== Endonuclease CUE2 (CUE2) in Saccharomyces cerevisiae ==

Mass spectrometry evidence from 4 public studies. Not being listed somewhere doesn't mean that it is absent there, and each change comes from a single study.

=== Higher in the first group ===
* Saccharomyces cerevisiae BY4741 rrp6 deletion cells vs Saccharomyces cerevisiae BY4741 wild-type cells; rrp6 deletion vs wild type, both naive: 1.7x (n=4)

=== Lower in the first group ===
* Saccharomyces cerevisiae cells; 2 h recovery vs YPE growth, wild type: 1.8x (n=3)
* Saccharomyces cerevisiae BY4741 cells; 2 h glycerol at 37°C vs glucose, wild type: 1.9x (n=4)

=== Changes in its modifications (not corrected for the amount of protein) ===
* S195 phosphorylation (P36075): Saccharomyces cerevisiae wild-type cells grown in synthetic dextrose complete medium; nitrogen starvation vs exponential growth, wild type: 3x lower (n=6)
* T308 phosphorylation (P36075): Saccharomyces cerevisiae wild-type cells grown in synthetic dextrose complete medium; nitrogen starvation vs exponential growth, wild type: 1.5x lower (n=6)